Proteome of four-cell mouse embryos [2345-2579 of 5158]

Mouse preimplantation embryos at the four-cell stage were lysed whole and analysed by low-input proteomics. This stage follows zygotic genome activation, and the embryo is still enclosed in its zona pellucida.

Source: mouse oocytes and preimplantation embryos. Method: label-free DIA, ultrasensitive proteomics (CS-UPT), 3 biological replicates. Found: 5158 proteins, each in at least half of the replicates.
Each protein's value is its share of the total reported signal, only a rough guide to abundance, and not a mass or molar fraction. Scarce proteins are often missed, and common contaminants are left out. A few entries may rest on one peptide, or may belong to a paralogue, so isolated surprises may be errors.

2345. Crabp2 (Cellular retinoic acid-binding protein 2); 44 ppm
2346. Ipcef1 (Interactor protein for cytohesin exchange factors 1); 44 ppm
2347. Snrpe (Small nuclear ribonucleoprotein E); 44 ppm
2348. Pelo (Protein pelota homolog); 44 ppm
2349. Pym1 (Partner of Y14 and mago); 44 ppm
2350. Magi1 (Membrane-associated guanylate kinase, WW and PDZ domain-containing protein 1); 44 ppm
2351. Atg14 (Beclin 1-associated autophagy-related key regulator); 44 ppm
2352. Sh3bp2 (SH3 domain-binding protein 2); 44 ppm
2353. Pabpn1 (Polyadenylate-binding protein 2); 44 ppm
2354. Ndufa6 (NADH dehydrogenase [ubiquinone] 1 alpha subcomplex subunit 6); 44 ppm
2355. Glce (D-glucuronyl C5-epimerase); 44 ppm
2356. Mfsd1 (Lysosomal dipeptide transporter MFSD1); 44 ppm
2357. Srgap2 (SLIT-ROBO Rho GTPase-activating protein 2); 44 ppm
2358. Jam3 (Junctional adhesion molecule C); 44 ppm
2359. Gsdma (Gasdermin-A); 44 ppm
2360. Sap30bp (SAP30-binding protein); 44 ppm
2361. Znrd2 (Protein ZNRD2); 44 ppm
2362. Tmed3 (Transmembrane emp24 domain-containing protein 3); 44 ppm
2363. Lnpk (Endoplasmic reticulum junction formation protein lunapark); 44 ppm
2364. Lipt2 (Octanoyl-[acyl-carrier-protein]:protein N-octanoyltransferase LIPT2, mitochondrial); 44 ppm
2365. Akt1 (RAC-alpha serine/threonine-protein kinase); 44 ppm
2366. Prkar1b (cAMP-dependent protein kinase type I-beta regulatory subunit); 44 ppm
2367. Slc12a2 (Solute carrier family 12 member 2); 44 ppm
2368. Cat (Catalase); 44 ppm
2369. Necap2 (Adaptin ear-binding coat-associated protein 2); 44 ppm
2370. Stx8 (Syntaxin-8); 44 ppm
2371. Dennd11 (DENN domain-containing protein 11); 44 ppm
2372. Yme1l1 (ATP-dependent zinc metalloprotease YME1L1); 43 ppm
2373. Ca14 (Carbonic anhydrase 14); 43 ppm
2374. Ddah1 (N(G),N(G)-dimethylarginine dimethylaminohydrolase 1); 43 ppm
2375. Timm10 (Mitochondrial import inner membrane translocase subunit Tim10); 43 ppm
2376. Psmb7 (Proteasome subunit beta type-7); 43 ppm
2377. Tjp1 (Tight junction protein 1); 43 ppm
2378. Pals2 (Protein PALS2); 43 ppm
2379. Supv3l1 (ATP-dependent RNA helicase SUPV3L1, mitochondrial); 43 ppm
2380. Epb41l3 (Band 4.1-like protein 3); 43 ppm
2381. Fbxo30 (F-box only protein 30); 43 ppm
2382. Golph3l (Golgi phosphoprotein 3-like); 43 ppm
2383. Bcl2l1 (Bcl-2-like protein 1); 43 ppm
2384. Ostf1 (Osteoclast-stimulating factor 1); 43 ppm
2385. Prrc2b (Protein PRRC2B); 43 ppm
2386. Rdh12 (Retinol dehydrogenase 12); 43 ppm
2387. Wbp11 (WW domain-binding protein 11); 43 ppm
2388. Mrps5 (Small ribosomal subunit protein uS5m); 43 ppm
2389. Slc15a4 (Solute carrier family 15 member 4); 43 ppm
2390. Cog7 (Conserved oligomeric Golgi complex subunit 7); 43 ppm
2391. Vcan (Versican core protein); 43 ppm
2392. Rpl32 (Large ribosomal subunit protein eL32); 43 ppm
2393. Rheb (GTP-binding protein Rheb); 43 ppm
2394. Oga (Protein O-GlcNAcase); 43 ppm
2395. Fbxo38 (F-box only protein 38); 43 ppm
2396. Scyl1 (N-terminal kinase-like protein); 43 ppm
2397. Retreg3 (Reticulophagy regulator 3); 43 ppm
2398. Snx15 (Sorting nexin-15); 43 ppm
2399. Oard1 (ADP-ribose glycohydrolase OARD1); 43 ppm
2400. Ctsa (Lysosomal protective protein); 42 ppm
2401. Odr4 (Protein odr-4 homolog); 42 ppm
2402. Acot13 (Acyl-coenzyme A thioesterase 13); 42 ppm
2403. Eif2b2 (Translation initiation factor eIF2B subunit beta); 42 ppm
2404. Ube2e1 (Ubiquitin-conjugating enzyme E2 E1); 42 ppm
2405. Txlng (Gamma-taxilin); 42 ppm
2406. Ndufs7 (NADH dehydrogenase [ubiquinone] iron-sulfur protein 7, mitochondrial); 42 ppm
2407. Znhit3 (Zinc finger HIT domain-containing protein 3); 42 ppm
2408. Itsn1 (Intersectin-1); 42 ppm
2409. Dhx15 (ATP-dependent RNA helicase DHX15); 42 ppm
2410. Hgh1 (Protein HGH1 homolog); 42 ppm
2411. Ngef (Ephexin-1); 42 ppm
2412. Pcid2 (PCI domain-containing protein 2); 42 ppm
2413. Srprb (Signal recognition particle receptor subunit beta); 42 ppm
2414. Rnf11 (RING finger protein 11); 42 ppm
2415. Dctn4 (Dynactin subunit 4); 42 ppm
2416. Lamtor2 (Ragulator complex protein LAMTOR2); 42 ppm
2417. Pola2 (DNA polymerase alpha subunit B); 42 ppm
2418. Sf3b1 (Splicing factor 3B subunit 1); 42 ppm
2419. Slc25a22 (Mitochondrial glutamate carrier 1); 42 ppm
2420. Ranbp9 (Ran-binding protein 9); 42 ppm
2421. Bmp15 (Bone morphogenetic protein 15); 41 ppm
2422. Atp1a4 (Sodium/potassium-transporting ATPase subunit alpha-4); 41 ppm
2423. Abcb8 (Mitochondrial potassium channel ATP-binding subunit); 41 ppm
2424. Sco2 (Protein SCO2 homolog, mitochondrial); 41 ppm
2425. Pfdn6 (Prefoldin subunit 6); 41 ppm
2426. Ninj1 (Ninjurin-1); 41 ppm
2427. Ankrd10 (Ankyrin repeat domain-containing protein 10); 41 ppm
2428. Psph (Phosphoserine phosphatase); 41 ppm
2429. Aldh3a2 (Aldehyde dehydrogenase family 3 member A2); 41 ppm
2430. Acaa1b (3-ketoacyl-CoA thiolase B, peroxisomal); 41 ppm
2431. Ndufb2 (NADH dehydrogenase [ubiquinone] 1 beta subcomplex subunit 2, mitochondrial); 41 ppm
2432. Rfc2 (Replication factor C subunit 2); 41 ppm
2433. Gtf2a2 (Transcription initiation factor IIA subunit 2); 41 ppm
2434. Atp6v0a2 (V-type proton ATPase 116 kDa subunit a 2); 41 ppm
2435. Ranbp3 (Ran-binding protein 3); 41 ppm
2436. Zfand2b (AN1-type zinc finger protein 2B); 41 ppm
2437. Olah (S-acyl fatty acid synthase thioesterase, medium chain); 41 ppm
2438. Pus7 (Pseudouridylate synthase 7 homolog); 41 ppm
2439. Arfgef1 (Brefeldin A-inhibited guanine nucleotide-exchange protein 1); 41 ppm
2440. Lsm12 (Protein LSM12); 41 ppm
2441. Capns1 (Calpain small subunit 1); 41 ppm
2442. Celf1 (CUGBP Elav-like family member 1); 41 ppm
2443. Ppcs (Phosphopantothenate--cysteine ligase); 41 ppm
2444. Tra2b (Transformer-2 protein homolog beta); 41 ppm
2445. Khdc4 (KH homology domain-containing protein 4); 41 ppm
2446. Tango2 (Transport and Golgi organization 2 homolog); 41 ppm
2447. Flnc (Filamin-C); 41 ppm
2448. Cpox (Oxygen-dependent coproporphyrinogen-III oxidase, mitochondrial); 41 ppm
2449. Agpat1 (1-acyl-sn-glycerol-3-phosphate acyltransferase alpha); 41 ppm
2450. Son (Protein SON); 41 ppm
2451. Guca1a (Guanylyl cyclase-activating protein 1); 41 ppm
2452. Bcap29 (B-cell receptor-associated protein 29); 41 ppm
2453. Arhgap28 (Rho GTPase-activating protein 28); 41 ppm
2454. Slc25a17 (Peroxisomal membrane protein PMP34); 41 ppm
2455. Afmid (Kynurenine formamidase); 41 ppm
2456. Hm13 (Signal peptide peptidase); 41 ppm
2457. Ftl1 (Ferritin light chain 1); 41 ppm
2458. Spryd7 (SPRY domain-containing protein 7); 41 ppm
2459. Mpc1 (Mitochondrial pyruvate carrier 1); 41 ppm
2460. Fen1 (Flap endonuclease 1); 41 ppm
2461. Srsf10 (Serine/arginine-rich splicing factor 10); 41 ppm
2462. Sirt2 (NAD-dependent protein deacetylase sirtuin-2); 41 ppm
2463. Pdcd2 (Programmed cell death protein 2); 41 ppm
2464. Ddx39a (ATP-dependent RNA helicase DDX39A); 41 ppm
2465. Katna1 (Katanin p60 ATPase-containing subunit A1); 40 ppm
2466. Hnrnpa0 (Heterogeneous nuclear ribonucleoprotein A0); 40 ppm
2467. Ppwd1 (Peptidylprolyl isomerase domain and WD repeat-containing protein 1); 40 ppm
2468. Spcs1 (Signal peptidase complex subunit 1); 40 ppm
2469. Tox4 (TOX high mobility group box family member 4); 40 ppm
2470. Poldip2 (Polymerase delta-interacting protein 2); 40 ppm
2471. Nt5c3b (7-methylguanosine phosphate-specific 5'-nucleotidase); 40 ppm
2472. Smap1 (Stromal membrane-associated protein 1); 40 ppm
2473. Sfn (14-3-3 protein sigma); 40 ppm
2474. Hps6 (BLOC-2 complex member HPS6); 40 ppm
2475. Slc7a11 (Cystine/glutamate transporter); 40 ppm
2476. Txndc12 (Thioredoxin domain-containing protein 12); 40 ppm
2477. Acy1 (Aminoacylase-1); 40 ppm
2478. Ttc27 (Tetratricopeptide repeat protein 27); 40 ppm
2479. Mccc2 (Methylcrotonoyl-CoA carboxylase beta chain, mitochondrial); 40 ppm
2480. Maip1 (m-AAA protease-interacting protein 1, mitochondrial); 40 ppm
2481. Ndufv2 (NADH dehydrogenase [ubiquinone] flavoprotein 2, mitochondrial); 40 ppm
2482. Shroom2 (Protein Shroom2); 40 ppm
2483. Itpk1 (Inositol-tetrakisphosphate 1-kinase); 40 ppm
2484. Usp30 (Ubiquitin carboxyl-terminal hydrolase 30); 40 ppm
2485. Kif22 (Kinesin-like protein KIF22); 40 ppm
2486. Psip1 (PC4 and SFRS1-interacting protein); 40 ppm
2487. Riox1 (Ribosomal oxygenase 1); 40 ppm
2488. Szrd1 (SUZ RNA-binding domain-containing); 40 ppm
2489. Fus (RNA-binding protein FUS); 40 ppm
2490. Tkfc (Triokinase/FMN cyclase); 40 ppm
2491. Snw1 (SNW domain-containing protein 1); 40 ppm
2492. Mtx2 (Metaxin-2); 40 ppm
2493. Psmb8 (Proteasome subunit beta type-8); 40 ppm
2494. Fip1l1 (Pre-mRNA 3'-end-processing factor FIP1); 40 ppm
2495. Atg2a (Autophagy-related protein 2 homolog A); 40 ppm
2496. Gcc2 (GRIP and coiled-coil domain-containing protein 2); 40 ppm
2497. Mydgf (Myeloid-derived growth factor); 40 ppm
2498. Abcd3 (ATP-binding cassette sub-family D member 3); 40 ppm
2499. Ssr4 (Translocon-associated protein subunit delta); 40 ppm
2500. Nipsnap3b (Protein NipSnap homolog 3B); 40 ppm
2501. Gch1 (GTP cyclohydrolase 1); 40 ppm
2502. Coq7 (NADPH-dependent 3-demethoxyubiquinone 3-hydroxylase, mitochondrial); 40 ppm
2503. Dnmt3a (DNA (cytosine-5)-methyltransferase 3A); 40 ppm
2504. Bod1l (Biorientation of chromosomes in cell division protein 1-like 1); 39 ppm
2505. Osbpl11 (Oxysterol-binding protein-related protein 11); 39 ppm
2506. Coq6 (Ubiquinone biosynthesis monooxygenase COQ6, mitochondrial); 39 ppm
2507. Adss1 (Adenylosuccinate synthetase isozyme 1); 39 ppm
2508. Sdf2l1 (Stromal cell-derived factor 2-like protein 1); 39 ppm
2509. Tusc2 (Tumor suppressor candidate 2); 39 ppm
2510. Itpr1 (Inositol 1,4,5-trisphosphate-gated calcium channel ITPR1); 39 ppm
2511. Agpat3 (1-acyl-sn-glycerol-3-phosphate acyltransferase gamma); 39 ppm
2512. Ndfip1 (NEDD4 family-interacting protein 1); 39 ppm
2513. Trappc2l (Trafficking protein particle complex subunit 2-like protein); 39 ppm
2514. Snx8 (Sorting nexin-8); 39 ppm
2515. Ninj2 (Ninjurin-2); 39 ppm
2516. Ddx18 (ATP-dependent RNA helicase DDX18); 39 ppm
2517. Mmgt1 (ER membrane protein complex subunit 5); 39 ppm
2518. Sec11a (Signal peptidase complex catalytic subunit SEC11A); 39 ppm
2519. Abhd4 ((Lyso)-N-acylphosphatidylethanolamine lipase); 39 ppm
2520. Poli (DNA polymerase iota); 39 ppm
2521. Cdc20 (Cell division cycle protein 20 homolog); 39 ppm
2522. Srp54 (Signal recognition particle subunit SRP54); 39 ppm
2523. Mkrn2 (E3 ubiquitin-protein ligase makorin-2); 39 ppm
2524. Cdk5rap3 (CDK5 regulatory subunit-associated protein 3); 39 ppm
2525. Praf2 (PRA1 family protein 2); 39 ppm
2526. Trnt1 (CCA tRNA nucleotidyltransferase 1, mitochondrial); 39 ppm
2527. Arvcf (Splicing regulator ARVCF); 39 ppm
2528. Bcar3 (Breast cancer anti-estrogen resistance protein 3 homolog); 39 ppm
2529. Nme2 (Nucleoside diphosphate kinase B); 39 ppm
2530. Anapc7 (Anaphase-promoting complex subunit 7); 39 ppm
2531. Spdl1 (Protein Spindly); 39 ppm
2532. Nudt7 (Peroxisomal coenzyme A diphosphatase NUDT7); 39 ppm
2533. H2az1/H2az2 (Histone H2A.Z); 39 ppm
2534. Abcc1 (Multidrug resistance-associated protein 1); 39 ppm
2535. Ndufs8 (NADH dehydrogenase [ubiquinone] iron-sulfur protein 8, mitochondrial); 39 ppm
2536. Ccdc90b (Coiled-coil domain-containing protein 90B, mitochondrial); 39 ppm
2537. Atox1 (Copper transport protein ATOX1); 39 ppm
2538. Ddx27 (Probable ATP-dependent RNA helicase DDX27); 39 ppm
2539. Wdr75 (WD repeat-containing protein 75); 39 ppm
2540. Add1 (Alpha-adducin); 39 ppm
2541. Syvn1 (E3 ubiquitin-protein ligase synoviolin); 39 ppm
2542. Tmem169 (Transmembrane protein 169); 39 ppm
2543. Rnps1 (RNA-binding protein with serine-rich domain 1); 39 ppm
2544. Icmt (Protein-S-isoprenylcysteine O-methyltransferase); 39 ppm
2545. Nxf1 (Nuclear RNA export factor 1); 39 ppm
2546. Rb1cc1 (RB1-inducible coiled-coil protein 1); 39 ppm
2547. Abcb9 (ABC-type oligopeptide transporter ABCB9); 39 ppm
2548. Rbm39 (RNA-binding protein 39); 39 ppm
2549. Stx2 (Syntaxin-2); 39 ppm
2550. Irgq (Immunity-related GTPase family Q protein); 39 ppm
2551. Sbno1 (Protein strawberry notch homolog 1); 38 ppm
2552. Polr2a (DNA-directed RNA polymerase II subunit RPB1); 38 ppm
2553. Ppfia2 (Liprin-alpha-2); 38 ppm
2554. Nccrp1 (F-box only protein 50); 38 ppm
2555. Mgat4b (Alpha-1,3-mannosyl-glycoprotein 4-beta-N-acetylglucosaminyltransferase B); 38 ppm
2556. Lclat1 (Lysocardiolipin acyltransferase 1); 38 ppm
2557. Ksr1 (Kinase suppressor of Ras 1); 38 ppm
2558. Arhgap17 (Rho GTPase-activating protein 17); 38 ppm
2559. Gdi1 (Rab GDP dissociation inhibitor alpha); 38 ppm
2560. Mcat (Malonyl-CoA-acyl carrier protein transacylase, mitochondrial); 38 ppm
2561. Incenp (Inner centromere protein); 38 ppm
2562. Alyref (THO complex subunit 4); 38 ppm
2563. Gls (Glutaminase kidney isoform, mitochondrial); 38 ppm
2564. Csnk1g3 (Casein kinase I isoform gamma-3); 38 ppm
2565. Lman2l (VIP36-like protein); 38 ppm
2566. Cmc1 (COX assembly mitochondrial protein homolog); 38 ppm
2567. Ncapd2 (Condensin complex subunit 1); 38 ppm
2568. Rfk (Riboflavin kinase); 38 ppm
2569. Armc8 (Armadillo repeat-containing protein 8); 38 ppm
2570. Cyrib (CYFIP-related Rac1 interactor B); 38 ppm
2571. Atg9a (Autophagy-related protein 9A); 38 ppm
2572. Mtpn (Myotrophin); 38 ppm
2573. Ero1a (ERO1-like protein alpha); 38 ppm
2574. Cdc37l1 (Hsp90 co-chaperone Cdc37-like 1); 38 ppm
2575. Cog6 (Conserved oligomeric Golgi complex subunit 6); 38 ppm
2576. Dlg1 (Disks large homolog 1); 38 ppm
2577. Rnf181 (E3 ubiquitin-protein ligase RNF181); 38 ppm
2578. Ndc80 (Kinetochore protein NDC80 homolog); 38 ppm
2579. Dbi (Acyl-CoA-binding protein); 38 ppm